Title: Schizosaccharomyces pombe oct1 – Mitochondrial intermediate peptidase

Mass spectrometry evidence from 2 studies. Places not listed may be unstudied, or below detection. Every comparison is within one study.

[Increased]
- thiamine (4 h, slp1 repression) vs 0 h [fission yeast p41-nmt1:slp1 cells grown in EMM]: 4.1-fold (n=4)
- thiamine (6 h, slp1 repression) vs 0 h [fission yeast p41-nmt1:slp1 cells grown in EMM]: 4.3-fold (n=4)
- phosphate-free medium for 8 h vs before starvation [Schizosaccharomyces pombe whole-cell lysates]: 1.4-fold
- phosphate-free medium for 12 h vs before starvation [Schizosaccharomyces pombe whole-cell lysates]: 1.8-fold
- phosphate-free medium for 24 h vs before starvation [Schizosaccharomyces pombe whole-cell lysates]: 2.4-fold